== cue, Protein cueball in Drosophila melanogaster [Q95RU0] ==

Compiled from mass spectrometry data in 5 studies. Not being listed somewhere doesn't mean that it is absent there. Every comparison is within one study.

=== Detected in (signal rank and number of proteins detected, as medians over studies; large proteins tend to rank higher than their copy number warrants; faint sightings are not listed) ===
  prepupa	no. 3400 of 6900 (1 study)

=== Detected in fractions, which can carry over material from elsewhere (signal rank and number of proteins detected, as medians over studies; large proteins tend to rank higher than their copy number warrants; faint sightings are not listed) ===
  S2 cells, lipid droplets	no. 970 of 4100 (1 study)

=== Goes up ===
  fat body of third instar Drosophila melanogaster larvae; POLγ exonuclease-deficient mtDNA mutator vs tamas wild-type control: 2.3-fold (n=4)
  Drosophila S2R+ cells; Fl(2)d knockdown vs lacZ control knockdown: 1.7-fold (n=4)

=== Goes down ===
  dissected guts of adult male Drosophila melanogaster; P. entomophila infection (16 h) vs uninfected: quantified only in male uninfected (n=5)
  dissected guts of adult female Drosophila melanogaster; P. entomophila infection (16 h) vs uninfected: quantified only in female uninfected (n=5)